== far-3 – Fatty Acid/Retinol binding protein, Caenorhabditis elegans ==

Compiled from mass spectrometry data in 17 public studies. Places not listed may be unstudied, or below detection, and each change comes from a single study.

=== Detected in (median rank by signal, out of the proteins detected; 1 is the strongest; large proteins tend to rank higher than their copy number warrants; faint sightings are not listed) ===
- adult worm	#23 of 1900 (1 study)
- dauer larva	#220 of 3100 (1 study)
- whole organism	#1100 of 3700 (6 studies, 190 to 1700)
- young adult	#1800 of 4900 (1 study)
- larva	#1900 of 3300 (1 study)
- gonad	#1800 of 2700 (1 study)
- whole body	#2600 of 5100 (2 studies, 1900 to 3200)
- whole animal	#2400 of 4100 (2 studies, 1600 to 3300)

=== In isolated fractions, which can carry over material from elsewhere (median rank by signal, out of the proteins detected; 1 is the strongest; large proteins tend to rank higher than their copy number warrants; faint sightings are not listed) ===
- whole-animal lysate, soluble fraction	#100 of 4000 (1 study)

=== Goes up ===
- single whole adult Caenorhabditis elegans worms; adult day 10 vs adult day 1: 190x (n=10)
- single whole adult Caenorhabditis elegans worms; adult day 5 vs adult day 1: 100x (n=11)
- whole L1 larvae of Caenorhabditis elegans (wild type N2); UV-B (60 mJ/cm2, 6 h) vs mock treatment: 2.5x (n=5)
- whole L1 larvae of Caenorhabditis elegans lin-52(n771) mutants; UV-B (60 mJ/cm2, 6 h) vs mock treatment: 1.6x (n=5)
- whole Caenorhabditis elegans worms; ufd-3 mutant vs wild type: 2x (n=3)
- whole adult C. elegans worms; day 5 vs day 1 of adulthood, wild type: 13x (n=4)
- whole adult C. elegans worms; day 15 vs day 1 of adulthood, wild type: 12x (n=4)
- whole adult C. elegans worms; daf-2(e1370) vs wild type, both at day 15 of adulthood: 2x (n=4)
- whole adult Caenorhabditis elegans worms fed E. coli HT115; adult day 12 vs adult day 2, both control RNAi: 17x (n=5)

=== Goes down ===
- single whole aged Caenorhabditis elegans worms; mobility class C vs mobility class A: 3x (n=10)
- single whole aged Caenorhabditis elegans worms; mobility class C vs mobility class B: 2x (n=10)
- whole daf-2(e1370) mutant Caenorhabditis elegans larvae; L3 larvae (exiting dauer) vs dauer larvae: 51x (n=3)
- soluble fraction of lysate from non-synchronized hsp-17 deletion Caenorhabditis elegans heated at 37 °C; added Hsp17 vs no added chaperone: 1.5x (n=4)
- whole adult Caenorhabditis elegans worms fed E. coli HT115; tif-1A RNAi vs control RNAi at adult day 12: 1.7x (n=5)
- whole day 5 adult Caenorhabditis elegans worms; rpn-6 RNAi vs empty vector RNAi: 1.6x (n=3)
- 1-day-old adult Caenorhabditis elegans sek-1 mutant worms; cisplatin (300 ug/ml, 6 h) vs untreated, in sek-1 mutants: 1.6x (n=4)